## Chitinase domain-containing protein 1 (Chid1), Mus musculus

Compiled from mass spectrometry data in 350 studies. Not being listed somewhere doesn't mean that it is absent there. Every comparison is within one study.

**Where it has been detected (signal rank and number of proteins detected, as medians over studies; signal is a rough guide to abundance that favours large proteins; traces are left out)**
- tear fluid  #320 of 1300 (2 studies, 270 to 370)
- primary myoblasts  #790 of 6000 (1 study)
- forebrain excitatory neurons  #800 of 4700 (1 study)
- spinal cord stem cell cultures  #1100 of 7700 (1 study)
- prostate  #720 of 3100 (2 studies, 400 to 1100)
- mini-oocytes  #1300 of 6000 (1 study)
- NCU10K cells  #1000 of 3600 (1 study)
- sperm  #1200 of 4600 (2 studies, 740 to 1600)
- round spermatids  #1400 of 6100 (2 studies)
- glomeruli  #1800 of 9700 (1 study)
- forebrain  #1600 of 7600 (1 study)
- dentate gyrus  #1300 of 4700 (1 study)
- dorsal root ganglion  #1700 of 7900 (3 studies, 770 to 2200)
- Y1 cells  #1100 of 3400 (1 study)
- lacrimal gland  #770 of 1500 (1 study)
- colon epithelium (Mus musculus with Citrobacter rodentium)  #1800 of 6300 (1 study)
- NSC-34 cells  #1800 of 6300 (1 study)
- Purkinje cells  #1200 of 2600 (1 study)
- colon epithelial cells  #1800 of 5800 (4 studies, 1400 to 2300)
- fibroblasts  #2200 of 7900 (1 study)
- brain endothelial cells  #1800 of 4900 (4 studies, 1300 to 2700)
- submandibular gland  #1600 of 3900 (1 study)
- hippocampal CA pyramidal cell layer  #1600 of 3800 (1 study)
- bone marrow inflammatory monocytes  #2100 of 6700 (1 study)
- pericytes  #1800 of 5000 (1 study)
- dentate gyrus granule cell layer  #1600 of 3700 (1 study)
- full-grown oocytes  #1700 of 4200 (1 study)
- spermatocytes  #2200 of 7000 (1 study)
- astrocytes  #2200 of 6800 (2 studies, 1800 to 2600)
- cultured hippocampal neurons  #1800 of 4400 (1 study)
- calvarial osteoblasts  #1900 of 4800 (1 study)
- podocytes  #2400 of 7400 (1 study)
- gonadal white adipocytes  #2500 of 7600 (1 study)
- thalamus  #2600 of 8800 (1 study)
- testis  #2000 of 5200 (9 studies, middle half 1700 to 2300)
- lung fibroblasts  #2400 of 7100 (1 study)
- cortical astrocytes  #2300 of 6500 (1 study)
- frontal cortex  #2100 of 5400 (2 studies, 1900 to 2300)
- pancreatic islets  #2500 of 7200 (4 studies, 2000 to 2800)
- primary neurons  #2900 of 9200 (1 study)
- intestinal organoids  #2200 of 5300 (2 studies, 1400 to 3000)
- cardiomyocytes  #2300 of 5800 (2 studies, 2000 to 2500)
- prefrontal cortex  #2300 of 5600 (4 studies, 2200 to 3100)
- lens  #1700 of 3100 (2 studies, 1300 to 2100)
- spinal cord macrophages  #2900 of 8400 (1 study)
- ventral tegmental area  #1800 of 3200 (1 study)
- cultured microglia  #2700 of 7000 (1 study)
- circle of Willis  #2000 of 4000 (1 study)
- sublingual gland  #2000 of 3900 (1 study)
- oocytes  #2000 of 3700 (3 studies, 2000 to 2100)
- granulosa cells  #1900 of 3200 (1 study)
- immortalized bone marrow-derived macrophages  #2400 of 5100 (1 study)
- intestinal epithelial cells  #2900 of 7300 (1 study)
- kidney tubules  #2700 of 6100 (2 studies, 2300 to 3000)
- peritoneal macrophages  #2800 of 6800 (1 study)
- hippocampal neurons  #2900 of 7300 (2 studies, 2200 to 3600)
- N9 microglia  #2800 of 6300 (1 study)
- inhibitory forebrain neurons  #2200 of 3800 (1 study)
- striatum  #2800 of 6500 (5 studies, 2600 to 3900)
- brain  #2700 of 5900 (30 studies, middle half 2300 to 3200)
- embryo head  #3100 of 7400 (1 study)
- BV-2 cells  #3000 of 7100 (2 studies, 2400 to 3700)
- hepatocytes  #3000 of 7100 (2 studies, 2900 to 3200)
- microglia  #2800 of 6000 (7 studies, 1400 to 4000)
- cerebral cortex  #2900 of 6500 (10 studies, middle half 2500 to 3200)
- neural stem cells  #2300 of 4000 (1 study)
- mixed forebrain culture  #2100 of 3300 (1 study)
- cortical cultures  #2400 of 4200 (1 study)
- liver sinusoidal endothelial cells  #3000 of 6500 (1 study)
- hippocampus  #2600 of 5000 (27 studies, middle half 2100 to 2900)
- hematopoietic progenitor cells  #3000 of 6600 (1 study)
- nucleus accumbens  #2700 of 5400 (1 study)
- hypothalamus  #3100 of 6700 (4 studies, 2800 to 3700)
- intestine  #3300 of 7800 (2 studies, 1700 to 4900)
- skeletal muscle  #3300 of 7500 (2 studies, 2200 to 4300)
- embryonic fibroblasts  #3200 of 6900 (10 studies, middle half 2200 to 4600)
- spermatogonia  #3200 of 7300 (1 study)
- GT1-7 cells  #2300 of 3700 (1 study)
- diaphragm  #3000 of 6100 (1 study)
- MII oocytes  #2800 of 5200 (2 studies, 2300 to 3300)
- cerebellum  #3200 of 6700 (4 studies, 2900 to 4000)
- cortical cultures (Mus musculus with Human alphaherpesvirus 1)  #2500 of 4100 (1 study)
- retina  #3000 of 6100 (5 studies, 2400 to 3900)
- intestinal crypts  #2500 of 4100 (1 study)
- spinal cord neural stem cells  #2900 of 5400 (1 study)
- kidney  #3000 of 5900 (15 studies, middle half 2700 to 3500)
- cancer-associated fibroblasts  #2900 of 5500 (1 study)
- MH22a cells  #3200 of 6300 (1 study)
- osteoclasts  #2400 of 3500 (1 study)
- Th17 cells  #3100 of 6000 (1 study)
- late 1-cell embryo  #2900 of 5200 (2 studies, 2500 to 3300)
- lung neutrophils  #2500 of 3800 (1 study)
- macrophages  #3000 of 5500 (2 studies, 2600 to 3400)
- Hoxb8-derived macrophages  #2700 of 4300 (1 study)
- B16 cells  #3100 of 5600 (1 study)
- large intestine  #3600 of 7300 (1 study)
- heart  #3100 of 5400 (8 studies, middle half 2900 to 3300)
- sciatic nerve  #3500 of 7000 (3 studies, 2200 to 4800)
- thoracic aorta  #3700 of 7900 (1 study)
- C2C12 cells  #3600 of 7200 (1 study)
- reprogrammed hepatocytes  #2600 of 3800 (1 study)
- cortical neurons  #3100 of 5500 (4 studies, 2800 to 3400)
- liver  #3200 of 5700 (44 studies, middle half 2600 to 3600)
- preosteoclasts  #3200 of 5600 (1 study)
- bone marrow-derived macrophages  #3400 of 6300 (5 studies, 2100 to 5400)
- gastric epithelial cells  #2800 of 4400 (1 study)
- cortex  #3500 of 6700 (1 study)
- splenic red pulp macrophages  #3400 of 6400 (1 study)
- ML-1 cells  #3600 of 7000 (1 study)
- hepatoma cells  #4000 of 8600 (1 study)
- Hepa 1-6 cells  #3400 of 6100 (2 studies, 2900 to 3900)
- cortical neurons (Mus musculus with West Nile virus)  #3000 of 4800 (1 study)
- bEnd.3 cells  #3200 of 5600 (1 study)
- epididymal white adipose tissue  #3400 of 6200 (3 studies, 1400 to 3700)
- brown adipose tissue  #3400 of 6000 (3 studies, 3200 to 5200)
- small intestine epithelium  #3100 of 4900 (1 study)
- skin fibroblasts  #3300 of 5400 (1 study)
- CD4+ T cells  #3800 of 7100 (3 studies, 3300 to 4300)
- RAW264.7 cells  #3200 of 5100 (4 studies, 1400 to 4000)
- Th2 cells  #3800 of 7200 (2 studies, 3700 to 3900)
- jejunum  #3900 of 7600 (2 studies, 3500 to 4300)
- quadriceps muscle  #3100 of 4700 (2 studies, 2600 to 3600)
- Paneth cells (Mus musculus with Salmonella enterica)  #3100 of 4600 (1 study)
- left ventricle  #3200 of 4900 (2 studies, 3100 to 3300)
- colon  #4300 of 8800 (3 studies, 3500 to 4800)
- spleen  #4100 of 7800 (8 studies, middle half 3100 to 4300)
- right ventricle  #3300 of 5000 (2 studies, 3100 to 3400)
- heart left ventricle  #3300 of 5100 (1 study)
- lung  #3900 of 7000 (9 studies, middle half 2900 to 4700)
- stomach  #4100 of 7700 (3 studies, 1200 to 4500)
- visceral adipose tissue  #4500 of 8700 (1 study)
- IMG microglial cells  #4300 of 7700 (2 studies, 4000 to 4500)
- MutuDC cells  #3900 of 6400 (1 study)
- hippocampal graft (Homo sapiens with Mus musculus)  #4300 of 7600 (1 study)
- subcutaneous adipose tissue  #4600 of 8700 (1 study)
- NIH-3T3 cells  #4100 of 6800 (1 study)
- kidney glomerulus  #4600 of 8800 (1 study)
- muscle stem cells  #4100 of 6900 (1 study)
- subcutaneous white adipose tissue  #4200 of 7100 (2 studies, 4000 to 4400)
- gonadal adipose tissue  #4000 of 6400 (1 study)
- ovary  #3900 of 5900 (1 study)
- posterior presomitic mesoderm  #4500 of 7800 (1 study)
- left atrium  #3800 of 5500 (1 study)
- small intestine  #4300 of 6900 (1 study)
- proximal colon  #4000 of 5900 (1 study)
- distal colon  #4000 of 6000 (1 study)
- neuroblastoma tumor  #4700 of 8200 (2 studies, 3400 to 6000)
- embryonic stem cells  #4400 of 7000 (4 studies, 3800 to 4700)
- anterior presomitic mesoderm  #4600 of 7800 (1 study)
- pancreas  #4700 of 7900 (1 study)
- thymus  #4800 of 8000 (1 study)
- B cells  #4200 of 6000 (1 study)
- T cells  #4500 of 6800 (2 studies, 3900 to 5000)
- cytotoxic T cells  #4400 of 6700 (2 studies, 4200 to 4700)
- tenocytes  #4300 of 6200 (1 study)
- B16-F10 cells  #4700 of 7400 (1 study)
- CD8+ T cells  #4500 of 6800 (7 studies, 2200 to 5500)
- somites  #5000 of 7800 (1 study)
- blood progenitor cells  #5600 of 8300 (1 study)
- MIN6 cells  #5800 of 8300 (1 study)

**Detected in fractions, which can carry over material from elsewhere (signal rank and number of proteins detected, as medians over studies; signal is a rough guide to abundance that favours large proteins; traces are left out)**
- hippocampus, synaptosomes  #1100 of 4800 (3 studies, 720 to 2300)
- cerebral cortex, synaptosomes  #1100 of 4800 (1 study)
- brain, membranes  #1100 of 4600 (1 study)
- cancer-associated fibroblasts, culture medium  #990 of 3400 (1 study)

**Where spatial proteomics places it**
- endoplasmic reticulum and golgi apparatus (UniProt gives secreted and lysosome)  E14TG2a cells
- endoplasmic reticulum (UniProt gives secreted and lysosome)  cortical neurons

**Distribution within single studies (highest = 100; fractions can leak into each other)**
- BV-2 cells 100, cultured microglia 72, microglia 47
- dorsal root ganglion 100, dorsal spinal cord 37, sciatic nerve 19, paw skin 18
- fractions of 4T1 cells: motile vesicles 100, blebbisomes 32, 2800 g pellet 26, large extracellular vesicles 14, down to small extracellular vesicles 10

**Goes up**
- quizartinib (24 h) vs untreated, in mouse Ba/F3 cells expressing FLT3-ITD with the insertion in the juxtamembrane domain: 1.7-fold (n=4)
- CD3/CD28 activation for 48 h vs non-stimulated, empty vector, in primary CD4+ T cells from mice transduced with an empty vector: 1.6-fold (n=4)
- CYLD-deficient vs wild-type, day 3 of reprogramming, in mouse embryonic fibroblasts and early iPSC colonies during reprogramming with Yamanaka factors: 2-fold (n=3)
- 96 h vs 0 h, in mouse embryonic stem cell-derived gastruloids: quantified only in 96 h (n=3)
- 120 h vs 0 h, in mouse embryonic stem cell-derived gastruloids: quantified only in 120 h (n=3)
- Pam3CSK4 (100 ng/mL, 6 h) vs untreated, in immortalized bone-marrow-derived macrophages from mice: 3.9-fold (n=3)
- Pam3CSK4 priming then transfected Kdo2-lipid A vs untreated, in immortalized bone-marrow-derived macrophages from mice: 3.7-fold (n=3)
- DEN-induced tumor vs saline-treated liver, in mitochondria isolated from liver of adult C3H/HeJ mice: 1.5-fold (n=8)
- DEN-induced tumor vs nontumor tissue of DEN-treated mice, in mitochondria isolated from liver of adult C3H/HeJ mice: 2.3-fold (n=9)
- hepatocyte Tsc1 knockout with RagA GTP vs wild type, in livers of adult female mice after 24 h fasting: 1.5-fold (n=4)
- hepatocyte-specific Atg7 knockout vs control, in cytoplasmic fraction of livers from 3-month-old C57BL/6 mice: 2.8-fold
- hepatocyte Atg7 knockout with p62 S351A vs control, in cytoplasmic fraction of livers from 3-month-old C57BL/6 mice: 2-fold
- hepatocyte Atg7 knockout with p62 T352A vs control, in cytoplasmic fraction of livers from 3-month-old C57BL/6 mice: 2.2-fold
- APP NL-G-F knock-in vs wild type, 12 months old, in CD11b-positive microglia isolated from cerebrum of mice: 3-fold (n=3)
- 4F mini-oocytes (day 21) vs in vivo fully grown oocytes, in oocyte-like cells (mini-oocytes) induced in culture from mouse embryonic stem cells vs fully grown oocytes collected from ovaries of mice: 2-fold (n=3)
- 8F mini-oocytes (day 21) vs in vivo fully grown oocytes, in oocyte-like cells (mini-oocytes) induced in culture from mouse embryonic stem cells vs fully grown oocytes collected from ovaries of mice: 1.6-fold (n=3)
- zygotene vs leptotene spermatocytes, in sorted male germ cells from mouse testis: 2.8-fold (n=3)
- glutamatergic neuron-specific Fbxo7 knockout vs wild type, in synaptic membrane fraction from striatum of mice: 1.9-fold (n=3)
- smooth muscle-specific LRP1 knockout vs wild type, in superior mesenteric artery of 14-week-old mice: 2.5-fold (n=4)

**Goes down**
- trametinib plus nintedanib (7 days) vs untreated, in secreted proteins in concentrated culture supernatant of mouse 9091 pancreatic cancer cells: 2.6-fold (n=3)
- anti-IgM (40 h) vs naive, in B cells purified from lymph nodes of adult C57BL/6 mice: 2.7-fold (n=3)
- anti-IgM + anti-CD40 (40 h) vs naive, in B cells purified from lymph nodes of adult C57BL/6 mice: 2.8-fold (n=3)
- anti-IgM + anti-CD40 + IL-4 (40 h) vs naive, in B cells purified from lymph nodes of adult C57BL/6 mice: 1.7-fold (n=3)
- Citrobacter rodentium infection (14 days) vs uninfected, in epithelial Dhps-deleted mice, in isolated colonic epithelial cells of mice: 3.1-fold (n=3)
- epithelial Dhps deletion vs floxed control, both infected with Citrobacter rodentium, in isolated colonic epithelial cells of mice: 2.2-fold (n=3)
- wild-type C. rodentium-attached cells (6 dpi) vs uninfected, in EpCAM+ colonic epithelial cells sorted from distal colon of C57BL/6 mice: 1.3-fold (n=3)
- day 3 vs day 0 of reprogramming, wild-type, in mouse embryonic fibroblasts and early iPSC colonies during reprogramming with Yamanaka factors: 2.2-fold (n=3)
- day 3 vs day 0 of reprogramming, CYLD-deficient, in mouse embryonic fibroblasts and early iPSC colonies during reprogramming with Yamanaka factors: 1.6-fold (n=3)
- Rbm20 R636Q knock-in vs wild type, in NP-40 soluble fraction of left ventricles of 14-17 week old mice: 1.4-fold (n=6)
- LPS (12 h) vs untreated, in immortalised bone marrow-derived macrophages (iBMDM) from mice, control sgRNA: 1.6-fold (n=4)
- ethanol vs untreated, in wild-type cells, in mouse kidney medullary (KM) cells: quantified only in WT untreated (n=3)
- Slc33a1 knockout with empty vector vs Slc33a1 cDNA add-back, in Slc33a1 knockout KPK mouse lung cancer cells: 2.6-fold (n=3)
- K6W-Ub transgenic vs wild type, at postnatal day 1, in whole lenses of postnatal day 1 C57BL/6J mice: 1.4-fold (n=3)
- postnatal day 30 vs postnatal day 1, wild type, in whole lenses of postnatal day 30 C57BL/6J mice vs whole lenses of postnatal day 1 C57BL/6J mice: 1.3-fold (n=3)
- high-fat diet vs normal chow diet, in liver of mice: 1.6-fold (n=8)
- 450 mOsm/l medium vs 350 mOsm/l control, both at 37 °C, in quiescent primary lung fibroblasts from mice, grown to confluence in culture: 1.4-fold (n=2)
- postnatal day 5 vs day 2, in oocytes isolated from mouse ovaries: 1.7-fold (n=6)
- BB94 vs DMSO, in conditioned medium of cultured pancreatic cancer cells derived from KPCP mouse tumors: 1.8-fold (n=3)
- corneal abrasion (18 h) vs basal, in Pax6+/+ mice, in tears of adult female mice: 1.8-fold (n=5)
- Mov10l1 conditional knockout vs littermate control, in testes of adult mice: 1.8-fold (n=5)

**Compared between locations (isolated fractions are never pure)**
- MoVes vs small EVs, in extracellular vesicles from mouse 4T1 breast cancer cells: 12-fold higher (n=3)
- MoVes vs large EVs, in extracellular vesicles from mouse 4T1 breast cancer cells: 6.2-fold higher (n=3)
- dorsal spinal cord vs dorsal root ganglia, in Mus musculus: 2.5-fold lower (n=6)
- kidney vs brain, in Mus musculus: 1.4-fold lower (n=2)
- kidney vs liver, ZT7, in Mus musculus nuclear extract: 1.6-fold lower (n=3)
- liver vs brain, in Mus musculus: 1.3-fold lower (n=2)
- right atrium vs right ventricle, in heart tissue of mice: 1.8-fold lower (n=3)